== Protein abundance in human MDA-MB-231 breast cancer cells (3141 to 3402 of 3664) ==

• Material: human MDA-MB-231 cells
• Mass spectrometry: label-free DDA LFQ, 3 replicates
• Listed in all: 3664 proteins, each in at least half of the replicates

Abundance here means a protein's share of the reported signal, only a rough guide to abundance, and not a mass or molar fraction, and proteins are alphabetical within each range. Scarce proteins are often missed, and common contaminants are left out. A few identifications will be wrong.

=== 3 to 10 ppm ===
{"Symbol": "AARS2", "Protein id": "Q5JTZ9", "Protein": "Alanine--tRNA ligase, mitochondrial"}
{"Symbol": "AASS", "Protein id": "Q9UDR5", "Protein": "Alpha-aminoadipic semialdehyde synthase, mitochondrial"}
{"Symbol": "ABCB10", "Protein id": "Q9NRK6", "Protein": "ATP-binding cassette sub-family B member 10, mitochondrial"}
{"Symbol": "ACOX3", "Protein id": "O15254", "Protein": "Peroxisomal acyl-coenzyme A oxidase 3"}
{"Symbol": "ACP2", "Protein id": "P11117", "Protein": "Lysosomal acid phosphatase"}
{"Symbol": "AFG2A", "Protein id": "Q8NB90", "Protein": "ATPase family gene 2 protein homolog A"}
{"Symbol": "AGTRAP", "Protein id": "Q6RW13", "Protein": "Type-1 angiotensin II receptor-associated protein"}
{"Symbol": "AKAP1", "Protein id": "Q92667", "Protein": "A-kinase anchor protein 1, mitochondrial"}
{"Symbol": "AKAP8L", "Protein id": "Q9ULX6", "Protein": "A-kinase anchor protein 8-like"}
{"Symbol": "ALAD", "Protein id": "P13716", "Protein": "Delta-aminolevulinic acid dehydratase"}
{"Symbol": "ANKHD1", "Protein id": "Q8IWZ3", "Protein": "Ankyrin repeat and KH domain-containing protein 1"}
{"Symbol": "ANKRD17", "Protein id": "O75179", "Protein": "Ankyrin repeat domain-containing protein 17"}
{"Symbol": "AP1S1", "Protein id": "P61966", "Protein": "AP-1 complex subunit sigma-1A"}
{"Symbol": "ARFIP2", "Protein id": "P53365", "Protein": "Arfaptin-2"}
{"Symbol": "ARHGAP35", "Protein id": "Q9NRY4", "Protein": "Rho GTPase-activating protein 35"}
{"Symbol": "ARHGEF18", "Protein id": "Q6ZSZ5", "Protein": "Rho guanine nucleotide exchange factor 18"}
{"Symbol": "ARHGEF7", "Protein id": "Q14155", "Protein": "Rho guanine nucleotide exchange factor 7"}
{"Symbol": "ASMTL", "Protein id": "O95671", "Protein": "Probable bifunctional dTTP/UTP pyrophosphatase/methyltransferase protein"}
{"Symbol": "ASPSCR1", "Protein id": "Q9BZE9", "Protein": "Tether containing UBX domain for GLUT4"}
{"Symbol": "ATP6AP2", "Protein id": "O75787", "Protein": "Renin receptor"}
{"Symbol": "ATP6V0A1", "Protein id": "Q93050", "Protein": "V-type proton ATPase 116 kDa subunit a 1"}
{"Symbol": "ATRX", "Protein id": "P46100", "Protein": "Transcriptional regulator ATRX"}
{"Symbol": "BAG5", "Protein id": "Q9UL15", "Protein": "BAG family molecular chaperone regulator 5"}
{"Symbol": "BAIAP2L1", "Protein id": "Q9UHR4", "Protein": "BAR/IMD domain-containing adapter protein 2-like 1"}
{"Symbol": "BCAM", "Protein id": "P50895", "Protein": "Basal cell adhesion molecule"}
{"Symbol": "BCL10", "Protein id": "O95999", "Protein": "B-cell lymphoma/leukemia 10"}
{"Symbol": "BRI3BP", "Protein id": "Q8WY22", "Protein": "BRI3-binding protein"}
{"Symbol": "BUD13", "Protein id": "Q9BRD0", "Protein": "BUD13 homolog"}
{"Symbol": "C11orf54", "Protein id": "Q9H0W9", "Protein": "Ester hydrolase C11orf54"}
{"Symbol": "C8orf82", "Protein id": "Q6P1X6", "Protein": "UPF0598 protein C8orf82"}
{"Symbol": "CAMK2G/CAMK2B", "Protein id": "Q13555", "Protein": "Calcium/calmodulin-dependent protein kinase type II subunit gamma"}
{"Symbol": "CARS2", "Protein id": "Q9HA77", "Protein": "Probable cysteine--tRNA ligase, mitochondrial"}
{"Symbol": "CASP6", "Protein id": "P55212", "Protein": "Caspase-6"}
{"Symbol": "CASP8", "Protein id": "Q14790", "Protein": "Caspase-8"}
{"Symbol": "CCDC137", "Protein id": "Q6PK04", "Protein": "Coiled-coil domain-containing protein 137"}
{"Symbol": "CCDC9B", "Protein id": "Q6ZUT6", "Protein": "Coiled-coil domain-containing protein 9B"}
{"Symbol": "CD274", "Protein id": "Q9NZQ7", "Protein": "Programmed cell death 1 ligand 1"}
{"Symbol": "CDC42BPA", "Protein id": "Q5VT25", "Protein": "Serine/threonine-protein kinase MRCK alpha"}
{"Symbol": "CDK2AP1/CDK2AP2", "Protein id": "O14519", "Protein": "Cyclin-dependent kinase 2-associated protein 1"}
{"Symbol": "CDK5", "Protein id": "Q00535", "Protein": "Cyclin-dependent kinase 5"}
{"Symbol": "CHAF1A", "Protein id": "Q13111", "Protein": "Chromatin assembly factor 1 subunit A"}
{"Symbol": "CLASP1", "Protein id": "Q7Z460", "Protein": "CLIP-associating protein 1"}
{"Symbol": "CNOT9", "Protein id": "Q92600", "Protein": "CCR4-NOT transcription complex subunit 9"}
{"Symbol": "COMMD4", "Protein id": "Q9H0A8", "Protein": "COMM domain-containing protein 4"}
{"Symbol": "CTNNAL1", "Protein id": "Q9UBT7", "Protein": "Alpha-catulin"}
{"Symbol": "CUL4A", "Protein id": "Q13619", "Protein": "Cullin-4A"}
{"Symbol": "CWF19L1", "Protein id": "Q69YN2", "Protein": "CWF19-like protein 1"}
{"Symbol": "DAGLB", "Protein id": "Q8NCG7", "Protein": "Diacylglycerol lipase-beta"}
{"Symbol": "DARS2", "Protein id": "Q6PI48", "Protein": "Aspartate--tRNA ligase, mitochondrial"}
{"Symbol": "DCAF13", "Protein id": "Q9NV06", "Protein": "DDB1- and CUL4-associated factor 13"}
{"Symbol": "DCBLD2", "Protein id": "Q96PD2", "Protein": "Discoidin, CUB and LCCL domain-containing protein 2"}
{"Symbol": "DCUN1D5", "Protein id": "Q9BTE7", "Protein": "DCN1-like protein 5"}
{"Symbol": "DCXR", "Protein id": "Q7Z4W1", "Protein": "L-xylulose reductase"}
{"Symbol": "DDX52", "Protein id": "Q9Y2R4", "Protein": "Probable ATP-dependent RNA helicase DDX52"}
{"Symbol": "DHX36", "Protein id": "Q9H2U1", "Protein": "ATP-dependent DNA/RNA helicase DHX36"}
{"Symbol": "DHX8", "Protein id": "Q14562", "Protein": "ATP-dependent RNA helicase DHX8"}
{"Symbol": "DLGAP4", "Protein id": "Q9Y2H0", "Protein": "Disks large-associated protein 4"}
{"Symbol": "DNAAF10", "Protein id": "Q96MX6", "Protein": "Dynein axonemal assembly factor 10"}
{"Symbol": "DNAJC1", "Protein id": "Q96KC8", "Protein": "DnaJ homolog subfamily C member 1"}
{"Symbol": "DPF2", "Protein id": "Q92785", "Protein": "Zinc finger protein ubi-d4"}
{"Symbol": "DUSP12", "Protein id": "Q9UNI6", "Protein": "Dual specificity protein phosphatase 12"}
{"Symbol": "DUSP23", "Protein id": "Q9BVJ7", "Protein": "Dual specificity protein phosphatase 23"}
{"Symbol": "DVL2", "Protein id": "O14641", "Protein": "Segment polarity protein dishevelled homolog DVL-2"}
{"Symbol": "ECT2", "Protein id": "Q9H8V3", "Protein": "Protein ECT2"}
{"Symbol": "EED", "Protein id": "O75530", "Protein": "Polycomb protein EED"}
{"Symbol": "EIF4E2", "Protein id": "O60573", "Protein": "Eukaryotic translation initiation factor 4E type 2"}
{"Symbol": "EIF4G3", "Protein id": "O43432", "Protein": "Eukaryotic translation initiation factor 4 gamma 3"}
{"Symbol": "ELMOD2", "Protein id": "Q8IZ81", "Protein": "ELMO domain-containing protein 2"}
{"Symbol": "ELP3", "Protein id": "Q9H9T3", "Protein": "Elongator complex protein 3"}
{"Symbol": "ERAL1", "Protein id": "O75616", "Protein": "GTPase Era, mitochondrial"}
{"Symbol": "ERCC3", "Protein id": "P19447", "Protein": "General transcription and DNA repair factor IIH helicase/translocase subunit XPB"}
{"Symbol": "ERI1", "Protein id": "Q8IV48", "Protein": "3'-5' exoribonuclease 1"}
{"Symbol": "FASTKD2", "Protein id": "Q9NYY8", "Protein": "FAST kinase domain-containing protein 2, mitochondrial"}
{"Symbol": "FAT1", "Protein id": "Q14517", "Protein": "Protocadherin Fat 1"}
{"Symbol": "FHOD1", "Protein id": "Q9Y613", "Protein": "FH1/FH2 domain-containing protein 1"}
{"Symbol": "FKBP15", "Protein id": "Q5T1M5", "Protein": "FK506-binding protein 15"}
{"Symbol": "FLAD1", "Protein id": "Q8NFF5", "Protein": "FAD synthase"}
{"Symbol": "FLYWCH2", "Protein id": "Q96CP2", "Protein": "FLYWCH family member 2"}
{"Symbol": "FOXK1", "Protein id": "P85037", "Protein": "Forkhead box protein K1"}
{"Symbol": "FRG1", "Protein id": "Q14331", "Protein": "Protein FRG1"}
{"Symbol": "FTSJ1", "Protein id": "Q9UET6", "Protein": "tRNA (cytidine(32)/guanosine(34)-2'-O)-methyltransferase"}
{"Symbol": "FUCA1", "Protein id": "P04066", "Protein": "Tissue alpha-L-fucosidase"}
{"Symbol": "GADD45GIP1", "Protein id": "Q8TAE8", "Protein": "Large ribosomal subunit protein mL64"}
{"Symbol": "GCLC", "Protein id": "P48506", "Protein": "Glutamate--cysteine ligase catalytic subunit"}
{"Symbol": "GCSH", "Protein id": "P23434", "Protein": "Glycine cleavage system H protein, mitochondrial"}
{"Symbol": "GET4", "Protein id": "Q7L5D6", "Protein": "Golgi to ER traffic protein 4 homolog"}
{"Symbol": "GGCX", "Protein id": "P38435", "Protein": "Vitamin K-dependent gamma-carboxylase"}
{"Symbol": "GIT1", "Protein id": "Q9Y2X7", "Protein": "ARF GTPase-activating protein GIT1"}
{"Symbol": "GLUL", "Protein id": "P15104", "Protein": "Glutamine synthetase"}
{"Symbol": "GLYR1", "Protein id": "Q49A26", "Protein": "Cytokine-like nuclear factor N-PAC"}
{"Symbol": "GNAI1", "Protein id": "P63096", "Protein": "Guanine nucleotide-binding protein G(i) subunit alpha-1"}
{"Symbol": "GOLM1", "Protein id": "Q8NBJ4", "Protein": "Golgi membrane protein 1"}
{"Symbol": "GON7", "Protein id": "Q9BXV9", "Protein": "EKC/KEOPS complex subunit GON7"}
{"Symbol": "GPATCH4", "Protein id": "Q5T3I0", "Protein": "G patch domain-containing protein 4"}
{"Symbol": "GPATCH8", "Protein id": "Q9UKJ3", "Protein": "G patch domain-containing protein 8"}
{"Symbol": "GTF2H4", "Protein id": "Q92759", "Protein": "General transcription factor IIH subunit 4"}
{"Symbol": "GTF3C2", "Protein id": "Q8WUA4", "Protein": "General transcription factor 3C polypeptide 2"}
{"Symbol": "GTF3C5", "Protein id": "Q9Y5Q8", "Protein": "General transcription factor 3C polypeptide 5"}
{"Symbol": "HAX1", "Protein id": "O00165", "Protein": "HCLS1-associated protein X-1"}
{"Symbol": "HDAC6", "Protein id": "Q9UBN7", "Protein": "Protein deacetylase HDAC6"}
{"Symbol": "HPF1", "Protein id": "Q9NWY4", "Protein": "Histone PARylation factor 1"}
{"Symbol": "IFIT2", "Protein id": "P09913", "Protein": "Interferon-induced protein with tetratricopeptide repeats 2"}
{"Symbol": "IMP3", "Protein id": "Q9NV31", "Protein": "U3 small nucleolar ribonucleoprotein protein IMP3"}
{"Symbol": "IMP4", "Protein id": "Q96G21", "Protein": "U3 small nucleolar ribonucleoprotein protein IMP4"}
{"Symbol": "IRF2BP1", "Protein id": "Q8IU81", "Protein": "Interferon regulatory factor 2-binding protein 1"}
{"Symbol": "IRF2BPL", "Protein id": "Q9H1B7", "Protein": "Probable E3 ubiquitin-protein ligase IRF2BPL"}
{"Symbol": "IRS1", "Protein id": "P35568", "Protein": "Insulin receptor substrate 1"}
{"Symbol": "ITGB5", "Protein id": "P18084", "Protein": "Integrin beta-5"}
{"Symbol": "ITPK1", "Protein id": "Q13572", "Protein": "Inositol-tetrakisphosphate 1-kinase"}
{"Symbol": "KIF13B", "Protein id": "Q9NQT8", "Protein": "Kinesin-like protein KIF13B"}
{"Symbol": "KIF3A", "Protein id": "Q9Y496", "Protein": "Kinesin-like protein KIF3A"}
{"Symbol": "LANCL1", "Protein id": "O43813", "Protein": "Glutathione S-transferase LANCL1"}
{"Symbol": "LEO1", "Protein id": "Q8WVC0", "Protein": "RNA polymerase-associated protein LEO1"}
{"Symbol": "LPGAT1", "Protein id": "Q92604", "Protein": "Acyl-CoA:lysophosphatidylglycerol acyltransferase 1"}
{"Symbol": "LPXN", "Protein id": "O60711", "Protein": "Leupaxin"}
{"Symbol": "LRRC1", "Protein id": "Q9BTT6", "Protein": "Leucine-rich repeat-containing protein 1"}
{"Symbol": "LRRC8A", "Protein id": "Q8IWT6", "Protein": "Volume-regulated anion channel subunit LRRC8A"}
{"Symbol": "LRWD1", "Protein id": "Q9UFC0", "Protein": "Leucine-rich repeat and WD repeat-containing protein 1"}
{"Symbol": "LZTFL1", "Protein id": "Q9NQ48", "Protein": "Leucine zipper transcription factor-like protein 1"}
{"Symbol": "MADD", "Protein id": "Q8WXG6", "Protein": "MAP kinase-activating death domain protein"}
{"Symbol": "MALT1", "Protein id": "Q9UDY8", "Protein": "Mucosa-associated lymphoid tissue lymphoma translocation protein 1"}
{"Symbol": "MAN1B1", "Protein id": "Q9UKM7", "Protein": "Endoplasmic reticulum mannosyl-oligosaccharide 1,2-alpha-mannosidase"}
{"Symbol": "MCAM", "Protein id": "P43121", "Protein": "Cell surface glycoprotein MUC18"}
{"Symbol": "MCRIP1", "Protein id": "C9JLW8", "Protein": "Mapk-regulated corepressor-interacting protein 1"}
{"Symbol": "MECP2", "Protein id": "P51608", "Protein": "Methyl-CpG-binding protein 2"}
{"Symbol": "MFGE8", "Protein id": "Q08431", "Protein": "Lactadherin"}
{"Symbol": "MICU2", "Protein id": "Q8IYU8", "Protein": "Calcium uptake protein 2, mitochondrial"}
{"Symbol": "MKRN2", "Protein id": "Q9H000", "Protein": "E3 ubiquitin-protein ligase makorin-2"}
{"Symbol": "MLH1", "Protein id": "P40692", "Protein": "DNA mismatch repair protein Mlh1"}
{"Symbol": "MPHOSPH6", "Protein id": "Q99547", "Protein": "M-phase phosphoprotein 6"}
{"Symbol": "MRPL20", "Protein id": "Q9BYC9", "Protein": "Large ribosomal subunit protein bL20m"}
{"Symbol": "MRPL23", "Protein id": "Q16540", "Protein": "Large ribosomal subunit protein uL23m"}
{"Symbol": "MRPL54", "Protein id": "Q6P161", "Protein": "Large ribosomal subunit protein mL54"}
{"Symbol": "MRPL58", "Protein id": "Q14197", "Protein": "Large ribosomal subunit protein mL62"}
{"Symbol": "MRPS10", "Protein id": "P82664", "Protein": "Small ribosomal subunit protein uS10m"}
{"Symbol": "MRPS25", "Protein id": "P82663", "Protein": "Small ribosomal subunit protein mS25"}
{"Symbol": "MRPS26", "Protein id": "Q9BYN8", "Protein": "Small ribosomal subunit protein mS26"}
{"Symbol": "MTR", "Protein id": "Q99707", "Protein": "Methionine synthase"}
{"Symbol": "MUC1", "Protein id": "P15941", "Protein": "Mucin-1"}
{"Symbol": "MUC5AC", "Protein id": "P98088", "Protein": "Mucin-5AC"}
{"Symbol": "MVB12A", "Protein id": "Q96EY5", "Protein": "Multivesicular body subunit 12A"}
{"Symbol": "MVD", "Protein id": "P53602", "Protein": "Diphosphomevalonate decarboxylase"}
{"Symbol": "NAA30", "Protein id": "Q147X3", "Protein": "N-alpha-acetyltransferase 30"}
{"Symbol": "NBAS", "Protein id": "A2RRP1", "Protein": "NBAS subunit of NRZ tethering complex"}
{"Symbol": "NCAPD3", "Protein id": "P42695", "Protein": "Condensin-2 complex subunit D3"}
{"Symbol": "NCOR1", "Protein id": "O75376", "Protein": "Nuclear receptor corepressor 1"}
{"Symbol": "NDUFAF3", "Protein id": "Q9BU61", "Protein": "NADH dehydrogenase [ubiquinone] 1 alpha subcomplex assembly factor 3"}
{"Symbol": "NEK9", "Protein id": "Q8TD19", "Protein": "Serine/threonine-protein kinase Nek9"}
{"Symbol": "NR2F2/NR2F1", "Protein id": "P24468", "Protein": "COUP transcription factor 2"}
{"Symbol": "NSD2", "Protein id": "O96028", "Protein": "Histone-lysine N-methyltransferase NSD2"}
{"Symbol": "NT5DC3", "Protein id": "Q86UY8", "Protein": "5'-nucleotidase domain-containing protein 3"}
{"Symbol": "NUBP1", "Protein id": "P53384", "Protein": "Cytosolic Fe-S cluster assembly factor NUBP1"}
{"Symbol": "NUDT3", "Protein id": "O95989", "Protein": "Diphosphoinositol polyphosphate phosphohydrolase 1"}
{"Symbol": "NUDT4", "Protein id": "Q9NZJ9", "Protein": "Diphosphoinositol polyphosphate phosphohydrolase 2"}
{"Symbol": "NUDT9", "Protein id": "Q9BW91", "Protein": "ADP-ribose pyrophosphatase, mitochondrial"}
{"Symbol": "OS9", "Protein id": "Q13438", "Protein": "Protein OS-9"}
{"Symbol": "OSBPL10", "Protein id": "Q9BXB5", "Protein": "Oxysterol-binding protein-related protein 10"}
{"Symbol": "OTUD4", "Protein id": "Q01804", "Protein": "OTU domain-containing protein 4"}
{"Symbol": "OVCA2", "Protein id": "Q8WZ82", "Protein": "Esterase OVCA2"}
{"Symbol": "OXCT1", "Protein id": "P55809", "Protein": "Succinyl-CoA:3-ketoacid coenzyme A transferase 1, mitochondrial"}
{"Symbol": "PALS1", "Protein id": "Q8N3R9", "Protein": "Protein PALS1"}
{"Symbol": "PBRM1", "Protein id": "Q86U86", "Protein": "Protein polybromo-1"}
{"Symbol": "PDPR", "Protein id": "Q8NCN5", "Protein": "Pyruvate dehydrogenase phosphatase regulatory subunit, mitochondrial"}
{"Symbol": "PFN2", "Protein id": "P35080", "Protein": "Profilin-2"}
{"Symbol": "PHC2", "Protein id": "Q8IXK0", "Protein": "Polyhomeotic-like protein 2"}
{"Symbol": "PKN1", "Protein id": "Q16512", "Protein": "Serine/threonine-protein kinase N1"}
{"Symbol": "PLXNA1", "Protein id": "Q9UIW2", "Protein": "Plexin-A1"}
{"Symbol": "POFUT2", "Protein id": "Q9Y2G5", "Protein": "GDP-fucose protein O-fucosyltransferase 2"}
{"Symbol": "POGZ", "Protein id": "Q7Z3K3", "Protein": "Pogo transposable element with ZNF domain"}
{"Symbol": "POLR1B", "Protein id": "Q9H9Y6", "Protein": "DNA-directed RNA polymerase I subunit RPA2"}
{"Symbol": "POLR2D", "Protein id": "O15514", "Protein": "DNA-directed RNA polymerase II subunit RPB4"}
{"Symbol": "POLR2G", "Protein id": "P62487", "Protein": "DNA-directed RNA polymerase II subunit RPB7"}
{"Symbol": "PPIC", "Protein id": "P45877", "Protein": "Peptidyl-prolyl cis-trans isomerase C"}
{"Symbol": "PPP1R9B", "Protein id": "Q96SB3", "Protein": "Neurabin-2"}
{"Symbol": "PRCC", "Protein id": "Q92733", "Protein": "Proline-rich protein PRCC"}
{"Symbol": "PRMT3", "Protein id": "O60678", "Protein": "Protein arginine N-methyltransferase 3"}
{"Symbol": "PUDP", "Protein id": "Q08623", "Protein": "Pseudouridine-5'-phosphatase"}
{"Symbol": "PUS1", "Protein id": "Q9Y606", "Protein": "Pseudouridylate synthase 1 homolog"}
{"Symbol": "QPCTL", "Protein id": "Q9NXS2", "Protein": "Glutaminyl-peptide cyclotransferase-like protein"}
{"Symbol": "QRICH1", "Protein id": "Q2TAL8", "Protein": "Transcriptional regulator QRICH1"}
{"Symbol": "QTRT1", "Protein id": "Q9BXR0", "Protein": "Queuine tRNA-ribosyltransferase catalytic subunit 1"}
{"Symbol": "RAB4A", "Protein id": "P20338", "Protein": "Ras-related protein Rab-4A"}
{"Symbol": "RABEPK", "Protein id": "Q7Z6M1", "Protein": "Rab9 effector protein with kelch motifs"}
{"Symbol": "RAP2B", "Protein id": "P61225", "Protein": "Ras-related protein Rap-2b"}
{"Symbol": "RBM33", "Protein id": "Q96EV2", "Protein": "RNA-binding protein 33"}
{"Symbol": "RDH14", "Protein id": "Q9HBH5", "Protein": "Retinol dehydrogenase 14"}
{"Symbol": "REXO4", "Protein id": "Q9GZR2", "Protein": "RNA exonuclease 4"}
{"Symbol": "RIMOC1", "Protein id": "A6NDU8", "Protein": "RAB7A-interacting MON1-CCZ1 complex subunit 1"}
{"Symbol": "RIOX1", "Protein id": "Q9H6W3", "Protein": "Ribosomal oxygenase 1"}
{"Symbol": "RIOX2", "Protein id": "Q8IUF8", "Protein": "Ribosomal oxygenase 2"}
{"Symbol": "RNASEH2A", "Protein id": "O75792", "Protein": "Ribonuclease H2 subunit A"}
{"Symbol": "RNASET2", "Protein id": "O00584", "Protein": "Ribonuclease T2"}
{"Symbol": "RNF149", "Protein id": "Q8NC42", "Protein": "E3 ubiquitin-protein ligase RNF149"}
{"Symbol": "RNMT", "Protein id": "O43148", "Protein": "mRNA cap guanine-N(7) methyltransferase"}
{"Symbol": "RPL26L1", "Protein id": "Q9UNX3", "Protein": "Ribosomal protein uL24-like"}
{"Symbol": "RPRD1A", "Protein id": "Q96P16", "Protein": "Regulation of nuclear pre-mRNA domain-containing protein 1A"}
{"Symbol": "S100A9", "Protein id": "P06702", "Protein": "Protein S100-A9"}
{"Symbol": "SAAL1", "Protein id": "Q96ER3", "Protein": "Protein SAAL1"}
{"Symbol": "SAP30", "Protein id": "O75446", "Protein": "Histone deacetylase complex subunit SAP30"}
{"Symbol": "SIPA1L3", "Protein id": "O60292", "Protein": "Signal-induced proliferation-associated 1-like protein 3"}
{"Symbol": "SLC12A4", "Protein id": "Q9UP95", "Protein": "Solute carrier family 12 member 4"}
{"Symbol": "SLC20A1", "Protein id": "Q8WUM9", "Protein": "Sodium-dependent phosphate transporter 1"}
{"Symbol": "SLC25A32", "Protein id": "Q9H2D1", "Protein": "Solute carrier family 25 member 32"}
{"Symbol": "SLC35E1", "Protein id": "Q96K37", "Protein": "Solute carrier family 35 member E1"}
{"Symbol": "SLC35F2", "Protein id": "Q8IXU6", "Protein": "Solute carrier family 35 member F2"}
{"Symbol": "SNAPIN", "Protein id": "O95295", "Protein": "SNARE-associated protein Snapin"}
{"Symbol": "SNX17", "Protein id": "Q15036", "Protein": "Sorting nexin-17"}
{"Symbol": "SP1", "Protein id": "P08047", "Protein": "Transcription factor Sp1"}
{"Symbol": "SPATA31A7/SPATA31A3/SPATA31A5/…", "Protein id": "Q8IWB4", "Protein": "Spermatogenesis-associated protein 31A7"}
{"Symbol": "SPECC1L", "Protein id": "Q69YQ0", "Protein": "Cytospin-A"}
{"Symbol": "STAM2", "Protein id": "O75886", "Protein": "Signal transducing adapter molecule 2"}
{"Symbol": "STK26", "Protein id": "Q9P289", "Protein": "Serine/threonine-protein kinase 26"}
{"Symbol": "STRIP1", "Protein id": "Q5VSL9", "Protein": "Striatin-interacting protein 1"}
{"Symbol": "STX18", "Protein id": "Q9P2W9", "Protein": "Syntaxin-18"}
{"Symbol": "STX3", "Protein id": "Q13277", "Protein": "Syntaxin-3"}
{"Symbol": "SUGP2", "Protein id": "Q8IX01", "Protein": "SURP and G-patch domain-containing protein 2"}
{"Symbol": "SYNJ2", "Protein id": "O15056", "Protein": "Synaptojanin-2"}
{"Symbol": "SYVN1", "Protein id": "Q86TM6", "Protein": "E3 ubiquitin-protein ligase synoviolin"}
{"Symbol": "TARS2", "Protein id": "Q9BW92", "Protein": "Threonine--tRNA ligase, mitochondrial"}
{"Symbol": "TEX10", "Protein id": "Q9NXF1", "Protein": "Testis-expressed protein 10"}
{"Symbol": "TFB2M", "Protein id": "Q9H5Q4", "Protein": "Dimethyladenosine transferase 2, mitochondrial"}
{"Symbol": "THOC1", "Protein id": "Q96FV9", "Protein": "THO complex subunit 1"}
{"Symbol": "THYN1", "Protein id": "Q9P016", "Protein": "Thymocyte nuclear protein 1"}
{"Symbol": "TIMM10", "Protein id": "P62072", "Protein": "Mitochondrial import inner membrane translocase subunit Tim10"}
{"Symbol": "TMEM209", "Protein id": "Q96SK2", "Protein": "Transmembrane protein 209"}
{"Symbol": "TMEM97", "Protein id": "Q5BJF2", "Protein": "Sigma intracellular receptor 2"}
{"Symbol": "TMT1A", "Protein id": "Q9H8H3", "Protein": "Thiol S-methyltransferase TMT1A"}
{"Symbol": "TMTC3", "Protein id": "Q6ZXV5", "Protein": "Protein O-mannosyl-transferase TMTC3"}
{"Symbol": "TNFRSF10B", "Protein id": "O14763", "Protein": "Tumor necrosis factor receptor superfamily member 10B"}
{"Symbol": "TOM1L2", "Protein id": "Q6ZVM7", "Protein": "TOM1-like protein 2"}
{"Symbol": "TOR1B", "Protein id": "O14657", "Protein": "Torsin-1B"}
{"Symbol": "TOX4", "Protein id": "O94842", "Protein": "TOX high mobility group box family member 4"}
{"Symbol": "TPRKB", "Protein id": "Q9Y3C4", "Protein": "EKC/KEOPS complex subunit TPRKB"}
{"Symbol": "TRAPPC5", "Protein id": "Q8IUR0", "Protein": "Trafficking protein particle complex subunit 5"}
{"Symbol": "TRIM47", "Protein id": "Q96LD4", "Protein": "E3 ubiquitin-protein ligase TRIM47"}
{"Symbol": "TSEN34", "Protein id": "Q9BSV6", "Protein": "tRNA-splicing endonuclease subunit Sen34"}
{"Symbol": "TSPAN4", "Protein id": "O14817", "Protein": "Tetraspanin-4"}
{"Symbol": "TTC27", "Protein id": "Q6P3X3", "Protein": "Tetratricopeptide repeat protein 27"}
{"Symbol": "TTC4", "Protein id": "O95801", "Protein": "Tetratricopeptide repeat protein 4"}
{"Symbol": "TUBGCP3", "Protein id": "Q96CW5", "Protein": "Gamma-tubulin complex component 3"}
{"Symbol": "TXNIP", "Protein id": "Q9H3M7", "Protein": "Thioredoxin-interacting protein"}
{"Symbol": "UBASH3B", "Protein id": "Q8TF42", "Protein": "Ubiquitin-associated and SH3 domain-containing protein B"}
{"Symbol": "UBE2L6", "Protein id": "O14933", "Protein": "Ubiquitin/ISG15-conjugating enzyme E2 L6"}
{"Symbol": "UBE2Q1", "Protein id": "Q7Z7E8", "Protein": "Ubiquitin-conjugating enzyme E2 Q1"}
{"Symbol": "UBL4A", "Protein id": "P11441", "Protein": "Ubiquitin-like protein 4A"}
{"Symbol": "UNG", "Protein id": "P13051", "Protein": "Uracil-DNA glycosylase"}
{"Symbol": "UQCC3", "Protein id": "Q6UW78", "Protein": "Ubiquinol-cytochrome-c reductase complex assembly factor 3"}
{"Symbol": "USP19", "Protein id": "O94966", "Protein": "Ubiquitin carboxyl-terminal hydrolase 19"}
{"Symbol": "UTP25", "Protein id": "Q68CQ4", "Protein": "U3 small nucleolar RNA-associated protein 25 homolog"}
{"Symbol": "UTP3", "Protein id": "Q9NQZ2", "Protein": "Something about silencing protein 10"}
{"Symbol": "VPS16", "Protein id": "Q9H269", "Protein": "Vacuolar protein sorting-associated protein 16 homolog"}
{"Symbol": "VPS18", "Protein id": "Q9P253", "Protein": "Vacuolar protein sorting-associated protein 18 homolog"}
{"Symbol": "VPS51", "Protein id": "Q9UID3", "Protein": "Vacuolar protein sorting-associated protein 51 homolog"}
{"Symbol": "WASHC2C/WASHC2A", "Protein id": "Q9Y4E1", "Protein": "WASH complex subunit 2C"}
{"Symbol": "WASHC4", "Protein id": "Q2M389", "Protein": "WASH complex subunit 4"}
{"Symbol": "WDR55", "Protein id": "Q9H6Y2", "Protein": "WD repeat-containing protein 55"}
{"Symbol": "WDR62", "Protein id": "O43379", "Protein": "WD repeat-containing protein 62"}
{"Symbol": "YRDC", "Protein id": "Q86U90", "Protein": "Threonylcarbamoyl-AMP synthase"}
{"Symbol": "ZFAND1", "Protein id": "Q8TCF1", "Protein": "AN1-type zinc finger protein 1"}
{"Symbol": "ZMYND8", "Protein id": "Q9ULU4", "Protein": "MYND-type zinc finger-containing chromatin reader ZMYND8"}
{"Symbol": "ZNF330", "Protein id": "Q9Y3S2", "Protein": "Zinc finger protein 330"}
{"Symbol": "ZNF428", "Protein id": "Q96B54", "Protein": "Zinc finger protein 428"}